Title: Heat shock transcription factor (HSF1), Saccharomyces cerevisiae

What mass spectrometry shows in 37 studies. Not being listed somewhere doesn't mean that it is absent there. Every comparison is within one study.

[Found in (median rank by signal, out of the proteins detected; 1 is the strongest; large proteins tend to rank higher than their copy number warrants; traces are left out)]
* colonies [rank 1200 of 2500 (1 study)]
* cultured cells [rank 1800 of 3900 (24 studies, middle half 1500 to 2100)]

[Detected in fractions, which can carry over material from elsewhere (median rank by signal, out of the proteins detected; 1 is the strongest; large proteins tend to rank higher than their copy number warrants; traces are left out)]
* cultured cells, chromatin [rank 500 of 4600 (1 study)]

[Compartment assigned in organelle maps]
* nucleus [yeast cells]

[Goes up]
* tunicamycin (4 h) vs untreated, in wild-type Saccharomyces cerevisiae cells grown in SCD medium: 3.5x (n=4)
* tunicamycin (2 h) vs untreated, in wild-type Saccharomyces cerevisiae cells grown in SCD medium: 1.8x (n=4)
* tunicamycin (4 h) vs untreated, in rpn4 deletion cells, in wild-type Saccharomyces cerevisiae cells grown in SCD medium: 4.3x (n=4)
* 8 mM DTT (2 h) vs untreated, in whole-cell homogenate of Saccharomyces cerevisiae (strain SSY122) cells grown in SCD medium: 2x (n=3)
* prior heat shock vs no heat shock, 1 h glucose starvation, in haploid Saccharomyces cerevisiae cells grown in SCD medium: 2.1x (n=4)

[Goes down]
* Zeocin vs untreated, in wild-type cells, in chromatin fraction of alpha-factor G1-arrested Saccharomyces cerevisiae cells: 2.5x (n=3)
* 42 °C for 60 min vs 25 °C, wild type, in Saccharomyces cerevisiae cells: quantified only in WT pellet 25C (n=3)
* oleate vs glucose as carbon source, in whole cells of Saccharomyces cerevisiae strain BY4741: 1.8x (n=4)

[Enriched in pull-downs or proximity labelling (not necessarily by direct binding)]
* Hsf1 pull-down vs negative control, both after heat shock, in immunoprecipitates from Saccharomyces cerevisiae cells: quantified only in Hsf1 heat shock (n=3)
* Dhh1-TAP pull-down vs total extract, in TAP-tag purifications from Saccharomyces cerevisiae cells vs total protein extract of Saccharomyces cerevisiae cells: quantified only in Dhh1 pull-down (n=3)
* Lsm1-TAP pull-down vs total extract, in TAP-tag purifications from Saccharomyces cerevisiae cells vs total protein extract of Saccharomyces cerevisiae cells: quantified only in Lsm1 pull-down (n=3)
* Lsm7-TAP pull-down vs total extract, in TAP-tag purifications from Saccharomyces cerevisiae cells vs total protein extract of Saccharomyces cerevisiae cells: quantified only in Lsm7 pull-down (n=3)

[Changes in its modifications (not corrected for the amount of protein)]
* S111 phosphorylation (P10961): nitrogen starvation vs exponential growth, wild type, in Saccharomyces cerevisiae wild-type cells grown in synthetic dextrose complete medium: 2.1x lower (n=6)
* S450 phosphorylation (P10961): nocodazole mitotic arrest (90 min) vs early S-phase (30 min) after release from G1, in W303 Saccharomyces cerevisiae cells synchronized in G1 with alpha factor and released: 1.8x higher (n=3)
* S450 phosphorylation (P10961): nitrogen starvation vs exponential growth, wild type, in Saccharomyces cerevisiae wild-type cells grown in synthetic dextrose complete medium: 4x lower (n=6)
* S458 phosphorylation (P10961): nitrogen starvation vs exponential growth, wild type, in Saccharomyces cerevisiae wild-type cells grown in synthetic dextrose complete medium: 2x lower (n=6)
* S471 phosphorylation (P10961): 8 days of starvation vs exponential growth, both untreated, in Saccharomyces cerevisiae cells grown in SD medium: 3.6x lower (n=3)
* S471 phosphorylation (P10961): heat shock vs exponential growth, both untreated, in Saccharomyces cerevisiae cells grown in SD medium: 4.9x lower (n=3)
* S471 phosphorylation (P10961): nitrogen starvation vs exponential growth, wild type, in Saccharomyces cerevisiae wild-type cells grown in synthetic dextrose complete medium: 3.3x lower (n=6)
* S528 phosphorylation (P10961): nitrogen starvation vs exponential growth, wild type, in Saccharomyces cerevisiae wild-type cells grown in synthetic dextrose complete medium: 1.7x lower (n=6)
* S545 phosphorylation (P10961): rapamycin for 1 h vs untreated, in npr1 deletion cells, in Saccharomyces cerevisiae cells grown in synthetic dextrose complete medium: 6.8x lower (n=3)
* S545 phosphorylation (P10961): nitrogen starvation vs exponential growth, wild type, in Saccharomyces cerevisiae wild-type cells grown in synthetic dextrose complete medium: 5.1x lower (n=6)
* S545 phosphorylation (P10961): starvation vs exponential growth, in Saccharomyces cerevisiae BY4741 cells: 9.4x lower (n=2)
* S548 phosphorylation (P10961): rapamycin for 1 h vs untreated, in npr1 deletion cells, in Saccharomyces cerevisiae cells grown in synthetic dextrose complete medium: 4.7x lower (n=3)
* S548 phosphorylation (P10961): nitrogen starvation vs exponential growth, wild type, in Saccharomyces cerevisiae wild-type cells grown in synthetic dextrose complete medium: 2.5x lower (n=6)
* S608 phosphorylation (P10961): nitrogen starvation vs exponential growth, wild type, in Saccharomyces cerevisiae wild-type cells grown in synthetic dextrose complete medium: 3.7x lower (n=6)
* S655 phosphorylation (P10961): rapamycin for 1 h vs untreated, in npr1 deletion cells, in Saccharomyces cerevisiae cells grown in synthetic dextrose complete medium: 1.5x lower (n=3)
* S655 phosphorylation (P10961): nitrogen starvation vs exponential growth, wild type, in Saccharomyces cerevisiae wild-type cells grown in synthetic dextrose complete medium: 2.5x lower (n=6)
* S788 phosphorylation (P10961): nitrogen starvation vs exponential growth, wild type, in Saccharomyces cerevisiae wild-type cells grown in synthetic dextrose complete medium: 1.7x lower (n=6)
* T439 phosphorylation (P10961): nitrogen starvation vs exponential growth, wild type, in Saccharomyces cerevisiae wild-type cells grown in synthetic dextrose complete medium: 3.5x lower (n=6)
* T97 phosphorylation (P10961): 8 days of starvation vs exponential growth, both untreated, in Saccharomyces cerevisiae cells grown in SD medium: quantified only in day 8 untreated (n=3)